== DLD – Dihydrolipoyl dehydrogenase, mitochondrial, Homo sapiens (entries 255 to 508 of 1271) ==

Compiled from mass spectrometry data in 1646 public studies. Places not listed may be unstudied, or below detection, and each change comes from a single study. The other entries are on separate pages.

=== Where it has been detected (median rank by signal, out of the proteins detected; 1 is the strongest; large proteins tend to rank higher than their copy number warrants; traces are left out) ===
* SNU-C5 cells  no. 510 of 8000 (1 study)
* NBL-S cells  no. 360 of 3900 (1 study)
* organotypic epidermis  no. 470 of 6700 (1 study)
* nasal epithelium ALI culture  no. 380 of 4300 (1 study)
* sperm  no. 290 of 2600 (9 studies, middle half 230 to 330)
* cortical organoids  no. 400 of 4900 (4 studies, 220 to 660)
* U251 cells  no. 430 of 5400 (3 studies, 280 to 760)
* THP-1 cells  no. 380 of 4200 (18 studies, middle half 310 to 460)
* SW1463 cells  no. 540 of 8600 (1 study)
* cancer-associated fibroblasts  no. 480 of 6700 (2 studies, 410 to 550)
* A549 cells (Homo sapiens with Influenza A virus)  no. 490 of 7100 (4 studies, 70 to 690)
* CD34+ bone marrow cells  no. 380 of 4100 (1 study)
* air-liquid interface bronchial epithelial cultures (Homo sapiens with Rhinovirus C)  no. 260 of 1900 (1 study)
* BT-474 cells  no. 450 of 5800 (4 studies, 320 to 620)
* patient-derived tumoroids  no. 480 of 6600 (1 study)
* HCC827 cells  no. 400 of 4500 (2 studies, 260 to 540)
* endothelial colony forming cells  no. 540 of 8300 (1 study)
* Ramos cells  no. 400 of 4500 (5 studies, 280 to 880)
* skin-derived mast cells  no. 380 of 4100 (1 study)
* intervertebral disc (Homo sapiens with Mycobacterium tuberculosis)  no. 220 of 1400 (1 study)
* small intestine epithelium  no. 180 of 890 (1 study)
* hepatocytes  no. 350 of 3500 (7 studies, 260 to 520)
* CD8+ T cell clones  no. 320 of 2800 (1 study)
* iPSC-derived macrophages  no. 400 of 4500 (4 studies, 300 to 470)
* NCI-H2030 cells  no. 450 of 5600 (2 studies, 400 to 500)
* bone marrow stromal stem cells  no. 360 of 3700 (1 study)
* medulla oblongata  no. 320 of 2900 (1 study)
* THP-1 cells (Homo sapiens with Mycobacterium marinum)  no. 330 of 3100 (1 study)
* visceral adipose tissue  no. 290 of 2300 (3 studies, 190 to 290)
* SIG-M5 cells  no. 460 of 5800 (1 study)
* T-REx-293 cells  no. 510 of 7100 (2 studies, 400 to 610)
* monocytes (Homo sapiens with Zika virus)  no. 320 of 2800 (1 study)
* MCF7 cells  no. 390 of 4100 (38 studies, middle half 250 to 500)
* pancreas  no. 310 of 2600 (7 studies, 98 to 1300)
* luminal progenitor cells  no. 460 of 5800 (1 study)
* SF188 cells  no. 320 of 2800 (1 study)
* neurons  no. 470 of 5800 (1 study)
* HFFF2 cells  no. 500 of 6700 (1 study)
* kidney tubules  no. 430 of 5000 (1 study)
* UPMD2 cells  no. 350 of 3200 (1 study)
* lymph node perfusate  no. 240 of 1500 (1 study)
* SiHa cells (Homo sapiens with Human papillomavirus type 16)  no. 390 of 3900 (1 study)
* DKFZ-BT66 cells  no. 470 of 5700 (1 study)
* KM12L4a cells  no. 470 of 5600 (1 study)
* kidney cortex  no. 420 of 4600 (2 studies, 170 to 680)
* A549 cells (Homo sapiens with Simian adenovirus Y25 with Severe acute respiratory syndrome coronavirus 2)  no. 500 of 6400 (1 study)
* HFFF2 cells (Homo sapiens with Human betaherpesvirus 5)  no. 520 of 6800 (1 study)
* CD4+ T cells  no. 450 of 5200 (4 studies, 290 to 830)
* enteroids  no. 500 of 6300 (1 study)
* PLB-985 cells  no. 480 of 5900 (1 study)
* H1975 cells  no. 340 of 3000 (1 study)
* H292 cells  no. 260 of 1700 (1 study)
* KG-1 cells  no. 490 of 6000 (1 study)
* ascending colon  no. 300 of 2300 (1 study)
* parietal cortex  no. 380 of 3700 (1 study)
* coronary artery smooth muscle cells  no. 380 of 3600 (2 studies, 370 to 390)
* H1792 cells  no. 340 of 2900 (1 study)
* A549 cells  no. 500 of 6200 (33 studies, middle half 370 to 660)
* MDA-MB-415 cells  no. 400 of 4000 (1 study)
* Kasumi-1 cells  no. 450 of 5000 (2 studies, 380 to 520)
* cultured adipocytes  no. 490 of 6000 (1 study)
* HEK293T cells  no. 440 of 4700 (50 studies, middle half 300 to 540)
* SK-N-BE(2)-C cells  no. 440 of 4700 (1 study)
* prostate cancer cells  no. 430 of 4500 (4 studies, 400 to 720)
* epidermal keratinocytes  no. 350 of 2900 (3 studies, 260 to 420)
* CHLA-266 cells  no. 340 of 2700 (1 study)
* Ewing sarcoma cells  no. 550 of 7300 (1 study)
* OMM2.5 cells  no. 370 of 3400 (1 study)
* Caco-2 cells  no. 430 of 4500 (7 studies, 120 to 1000)
* HEK293 cells  no. 470 of 5400 (53 studies, middle half 320 to 620)
* breast cell lines  no. 310 of 2300 (1 study)
* Mono-Mac-6 cells  no. 500 of 6000 (1 study)
* TT cells  no. 580 of 8100 (1 study)
* PL-21 cells  no. 490 of 5700 (1 study)
* induced neurons  no. 500 of 5900 (5 studies, 390 to 1300)
* Hep3B2.1-7 cells  no. 530 of 6600 (1 study)
* MIA PaCa-2 cells  no. 460 of 5100 (13 studies, middle half 420 to 620)
* temporal lobe  no. 400 of 3800 (1 study)
* stem cell-derived cerebral organoids  no. 480 of 5600 (1 study)
* LS1034 cells  no. 580 of 7900 (1 study)
* pancreatic tumor  no. 470 of 5100 (4 studies, 380 to 590)
* 1411H cells  no. 300 of 2100 (1 study)
* pancreatic tumor epithelium  no. 370 of 3200 (1 study)
* subcutaneous adipose tissue  no. 360 of 3100 (4 studies, 230 to 650)
* BT-20 cells  no. 510 of 6000 (2 studies, 360 to 660)
* ovarian tumor  no. 570 of 7300 (3 studies, 520 to 700)
* HUVEC  no. 530 of 6300 (6 studies, 380 to 900)
* telencephalic organoids  no. 510 of 5900 (1 study)
* liver spheroids  no. 400 of 3700 (2 studies, 200 to 610)
* MAST109 cells  no. 620 of 8700 (1 study)
* pancreatic islets  no. 460 of 4700 (3 studies, 180 to 510)
* hepatocyte spheroids  no. 380 of 3200 (3 studies, 370 to 720)
* colon  no. 440 of 4300 (9 studies, middle half 360 to 470)
* NB1 cells  no. 620 of 8300 (2 studies, 390 to 840)
* PC-3 and PC-3M cells  no. 350 of 2600 (1 study)
* Calu-3 cells  no. 580 of 7400 (2 studies, 400 to 760)
* leukemic stem/progenitor cells  no. 600 of 7800 (1 study)
* cervical squamous cell carcinoma cells  no. 540 of 6300 (1 study)
* A549-ACE2 cells  no. 520 of 5700 (3 studies, 280 to 620)
* SCC-25 cells  no. 390 of 3300 (1 study)
* pericytes  no. 550 of 6500 (1 study)
* glioblastoma  no. 400 of 3400 (8 studies, middle half 340 to 510)
* thoracic aorta  no. 570 of 6800 (1 study)
* SW1710 cells  no. 340 of 2500 (1 study)
* A549-ACE2 cells (Homo sapiens with Severe acute respiratory syndrome coronavirus 2)  no. 520 of 5700 (3 studies, 320 to 640)
* KYSE-270 cells  no. 620 of 8300 (1 study)
* SKM-1 cells  no. 530 of 6000 (1 study)
* EOL-1 cells  no. 530 of 5900 (1 study)
* DKFZ-BT40 cells  no. 520 of 5600 (1 study)
* SD-1 cells  no. 520 of 5700 (1 study)
* amygdala  no. 280 of 1700 (1 study)
* H4 neuroglioma cells  no. 400 of 3500 (1 study)
* hippocampal graft (Homo sapiens with Mus musculus)  no. 600 of 7600 (1 study)
* craniopharyngioma  no. 420 of 3600 (1 study)
* C-28/I2 cells  no. 430 of 3800 (1 study)
* vertebral bone marrow  no. 190 of 760 (1 study)
* C3A cells  no. 410 of 3400 (1 study)
* differentiated neurons  no. 400 of 3200 (1 study)
* MDA-MB-436 cells  no. 280 of 1600 (1 study)
* H9 embryonic stem cells  no. 470 of 4600 (1 study)
* U-937 cells  no. 490 of 4900 (7 studies, 260 to 880)
* exocrine pancreas  no. 540 of 5800 (2 studies, 520 to 550)
* adipocytes  no. 430 of 3700 (2 studies, 230 to 630)
* osteosarcoma cells  no. 590 of 7100 (1 study)
* pluripotent stem cell-derived neurons  no. 450 of 4100 (1 study)
* 1321N1 cells  no. 730 of 11000 (1 study)
* Huh7 cells  no. 580 of 6900 (13 studies, middle half 190 to 680)
* medulloblastoma tumor  no. 640 of 8300 (1 study)
* Panc-1 cells  no. 520 of 5300 (9 studies, middle half 420 to 690)
* HSC-6 cells  no. 400 of 3200 (1 study)
* H460 cells  no. 490 of 4800 (2 studies, 300 to 680)
* PANC-1 and stellate cell co-culture  no. 330 of 2200 (1 study)
* iPSC-derived microglia  no. 490 of 4800 (4 studies, 410 to 660)
* epithelial cells  no. 380 of 2900 (1 study)
* colorectal adenoma  no. 520 of 5200 (2 studies, 510 to 530)
* skin mast cells  no. 390 of 2900 (1 study)
* Hs 578T cells  no. 540 of 5600 (2 studies, 500 to 590)
* RS4;11 cells  no. 550 of 5800 (1 study)
* A-498 cells  no. 530 of 5300 (2 studies, 450 to 610)
* HK-2 cells (Homo sapiens with Severe acute respiratory syndrome coronavirus 2)  no. 480 of 4300 (1 study)
* Mast97 cells  no. 680 of 8700 (1 study)
* hepatocyte-like cells  no. 420 of 3300 (1 study)
* SK-N-BE(2) cells (Homo sapiens with Human alphaherpesvirus 3)  no. 550 of 5600 (1 study)
* A431/CCKBR cells  no. 440 of 3500 (1 study)
* SK-HEP-1 cells  no. 440 of 3600 (1 study)
* head and neck squamous cell carcinoma tumor  no. 700 of 9200 (1 study)
* RERF-LC-KJ cells  no. 420 of 3300 (1 study)
* mobilized peripheral blood CD34+ cells  no. 670 of 8300 (1 study)
* intestinal epithelial cell monolayers  no. 540 of 5500 (1 study)
* internal thoracic artery endothelial cells  no. 400 of 3000 (1 study)
* Ishikawa cells  no. 540 of 5400 (2 studies, 230 to 850)
* placenta  no. 290 of 1600 (3 studies, 230 to 480)
* MM.1S cells  no. 550 of 5600 (8 studies, middle half 460 to 630)
* adipose tissue mast cells  no. 400 of 3000 (1 study)
* peripheral blood mononuclear cells  no. 570 of 5900 (5 studies, 410 to 860)
* A549 cells (Homo sapiens with Severe acute respiratory syndrome coronavirus 2)  no. 470 of 4100 (4 studies, 360 to 690)
* iPSC-derived podocytes  no. 430 of 3400 (1 study)
* BLM cells  no. 660 of 7700 (1 study)
* melanoma  no. 640 of 7300 (3 studies, 500 to 670)
* ReN-derived astrocytes  no. 360 of 2300 (1 study)
* BT-549 cells  no. 570 of 5900 (4 studies, 540 to 800)
* MO3.13 cells  no. 320 of 1800 (4 studies, 110 to 730)
* MCF10A cells  no. 440 of 3400 (11 studies, middle half 370 to 610)
* colon submucosa/wall  no. 410 of 3000 (1 study)
* Huh1 cells  no. 580 of 5900 (2 studies, 550 to 600)
* medulloblastoma  no. 660 of 7700 (2 studies, 620 to 700)
* testis  no. 470 of 3900 (2 studies, 370 to 570)
* macrophages  no. 450 of 3600 (2 studies, 300 to 610)
* double-positive cells  no. 580 of 5800 (1 study)
* QBI-293 cells  no. 630 of 7000 (1 study)
* MDA-MB-468 cells  no. 570 of 5600 (5 studies, 270 to 880)
* CuFi-5 cells  no. 460 of 3700 (1 study)
* HL-60 cells  no. 470 of 3800 (5 studies, 240 to 620)
* THP-1 macrophages  no. 430 of 3200 (11 studies, middle half 400 to 500)
* NCI-H23 cells  no. 560 of 5400 (2 studies, 95 to 1000)
* B-ALL cells  no. 330 of 1800 (1 study)
* pancreatic cancer cell lines  no. 450 of 3500 (1 study)
* hematopoietic stem cells  no. 450 of 3500 (1 study)
* SK-MEL-2 cells  no. 620 of 6600 (1 study)
* iPSC-derived skeletal muscle cells  no. 260 of 1200 (1 study)
* SW480 cells  no. 620 of 6500 (9 studies, middle half 520 to 940)
* SUIT-2 cells  no. 370 of 2300 (2 studies, 360 to 380)
* MOLM-13 cells  no. 540 of 4800 (4 studies, 440 to 780)
* HEK293A cells  no. 510 of 4400 (1 study)
* olfactory neuroepithelial cells  no. 420 of 2900 (1 study)
* retina  no. 500 of 4100 (2 studies, 300 to 700)
* iPSC-derived neurons  no. 640 of 6800 (6 studies, 400 to 800)
* AsPC-1 cells  no. 490 of 4000 (3 studies, 320 to 580)
* limbal epithelial stem cells  no. 500 of 4100 (1 study)
* OCI-AML5 cells  no. 600 of 5900 (1 study)
* trophectoderm-like cells  no. 730 of 8600 (1 study)
* HPNE cells  no. 560 of 4900 (1 study)
* keratinocytes  no. 500 of 4100 (6 studies, 420 to 640)
* HFFF-TERT fibroblasts  no. 660 of 6900 (2 studies, 620 to 700)
* Hs 766T cells  no. 390 of 2400 (2 studies, 340 to 430)
* pericytes (Homo sapiens with Human immunodeficiency virus 1 with Severe acute respiratory syndrome coronavirus 2)  no. 640 of 6500 (1 study)
* induced pluripotent stem cells  no. 660 of 7000 (20 studies, middle half 470 to 790)
* HFF-1 cells (Homo sapiens with Human betaherpesvirus 5)  no. 560 of 5100 (1 study)
* bone marrow  no. 490 of 3800 (2 studies, 420 to 570)
* Jurkat cells  no. 600 of 5600 (19 studies, middle half 500 to 850)
* N/TERT keratinocytes  no. 540 of 4700 (1 study)
* LN-18 cells  no. 380 of 2300 (1 study)
* A549 cells (Homo sapiens with Influenza B virus)  no. 580 of 5300 (1 study)
* bone marrow reticulocytes  no. 330 of 1700 (1 study)
* glioblastoma stem cells  no. 430 of 2900 (2 studies, 370 to 500)
* urinary bladder  no. 440 of 3100 (2 studies, 340 to 550)
* HepG2 cells  no. 610 of 5800 (21 studies, middle half 370 to 720)
* endothelial cells  no. 530 of 4300 (1 study)
* ML-2 cells  no. 610 of 5800 (1 study)
* liver sinusoidal endothelial cells  no. 660 of 6800 (1 study)
* HaCaT cells (Homo sapiens with Human alphaherpesvirus 1)  no. 610 of 5800 (1 study)
* MKN cells  no. 380 of 2200 (1 study)
* bronchial epithelial cells (Homo sapiens with Severe acute respiratory syndrome coronavirus 2)  no. 590 of 5400 (1 study)
* chronic lymphocytic leukemia cells  no. 500 of 3800 (3 studies, 420 to 540)
* NCM460 cells  no. 300 of 1300 (1 study)
* OVCAR-3 cells  no. 690 of 7300 (3 studies, 190 to 720)
* bronchial epithelial cells (Homo sapiens with Severe acute respiratory syndrome-related coronavirus)  no. 600 of 5400 (1 study)
* monocyte-derived dendritic cells  no. 370 of 2100 (1 study)
* HAP1 cells  no. 680 of 7000 (12 studies, middle half 540 to 810)
* SW620 cells  no. 580 of 5000 (6 studies, 240 to 1200)
* urothelial tumoroids  no. 500 of 3800 (1 study)
* prostate  no. 410 of 2500 (4 studies, 270 to 710)
* urothelial tumor cells  no. 500 of 3700 (1 study)
* low-grade serous ovarian cancer cells  no. 470 of 3400 (1 study)
* PSN1 cells  no. 770 of 8900 (1 study)
* aortic endothelial cells  no. 640 of 6100 (2 studies, 490 to 800)
* HFFF-TERT fibroblasts (Homo sapiens with Vaccinia virus)  no. 690 of 6900 (2 studies, 640 to 730)
* HT-1080 cells  no. 590 of 5000 (5 studies, 430 to 1200)
* monocyte-derived macrophages  no. 490 of 3400 (11 studies, middle half 330 to 630)
* iPSC-derived midbrain dopaminergic neurons  no. 680 of 6800 (2 studies, 470 to 890)
* A549-ACE2 cells (Homo sapiens with Severe acute respiratory syndrome-related coronavirus)  no. 630 of 5700 (1 study)
* MFM223 and MDA-MB-231 cells  no. 690 of 6900 (1 study)
* synovial fibroblasts  no. 530 of 4100 (2 studies, 340 to 730)
* cerebral organoids  no. 610 of 5400 (9 studies, middle half 360 to 650)
* A431 cells  no. 660 of 6200 (4 studies, 380 to 1000)
* mesenchymal stem cells  no. 580 of 4800 (4 studies, 520 to 730)
* HEL92.1.7 cells  no. 640 of 5800 (1 study)
* proximal colon  no. 330 of 1600 (1 study)
* tonsil  no. 590 of 5000 (1 study)
* HCT116 cells  no. 600 of 5100 (34 studies, middle half 460 to 710)
* HPAF-II cells  no. 440 of 2700 (3 studies, 390 to 710)
* terminal ileum  no. 330 of 1500 (1 study)
* umbilical cord blood  no. 390 of 2200 (1 study)
* naive T cells  no. 620 of 5400 (1 study)
* EGI-1 cells  no. 640 of 5800 (1 study)
* brain endothelial cells  no. 780 of 8500 (1 study)
* MV4-11 cells  no. 670 of 6300 (6 studies, 380 to 1500)
* hTERT-BJ-5ta fibroblasts  no. 410 of 2300 (1 study)
* bone marrow mesenchymal stromal cells  no. 590 of 4800 (2 studies, 580 to 600)
* RCC4 cells  no. 680 of 6300 (1 study)
* placenta barrier model  no. 720 of 7000 (1 study)
* HT-29 cells  no. 720 of 7100 (6 studies, 400 to 1600)
* SK-MEL-147 cells  no. 760 of 8000 (1 study)
* fibroblasts (Homo sapiens with human cytomegalovirus)  no. 700 of 6600 (1 study)